== FHL2 (Four and a half LIM domains 2) in Sus scrofa ==

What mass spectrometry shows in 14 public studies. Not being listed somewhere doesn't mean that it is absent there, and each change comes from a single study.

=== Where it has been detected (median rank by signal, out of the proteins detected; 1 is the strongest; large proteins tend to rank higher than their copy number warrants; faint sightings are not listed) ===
heart left ventricle  rank 100 of 2400 (2 studies, 45 to 160)
heart  rank 150 of 2400 (1 study)
glomerulus  rank 180 of 1400 (1 study)
left ventricle  rank 500 of 5000 (1 study)
right ventricle  rank 560 of 5000 (1 study)
right atrium  rank 660 of 5200 (1 study)
IPEC-J2 cells (Sus scrofa with Salmonella enterica)  rank 520 of 2100 (1 study)
left atrium  rank 890 of 5200 (1 study)
artery  rank 710 of 2100 (1 study)
IPEC-J2 cells  rank 790 of 2000 (1 study)
ileum  rank 1100 of 3300 (1 study)
stomach pylorus  rank 1000 of 3000 (1 study)
duodenum  rank 1300 of 3500 (1 study)
cecum  rank 1400 of 3500 (1 study)
jejunum  rank 1500 of 3500 (1 study)
distal colon  rank 1600 of 3200 (1 study)
stomach fundus  rank 1500 of 2400 (1 study)
proximal colon  rank 1900 of 3500 (1 study)
kidney  rank 1900 of 3300 (1 study)
liver  rank 3000 of 5600 (1 study)
pancreas  rank 3700 of 6900 (1 study)
anterior pituitary cells  rank 4200 of 6400 (1 study)
pancreatic ductal organoids  rank 4900 of 8300 (1 study)

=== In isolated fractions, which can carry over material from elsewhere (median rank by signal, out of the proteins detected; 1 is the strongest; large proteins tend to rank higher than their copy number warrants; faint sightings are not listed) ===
heart, extracellular matrix  rank 26 of 530 (1 study)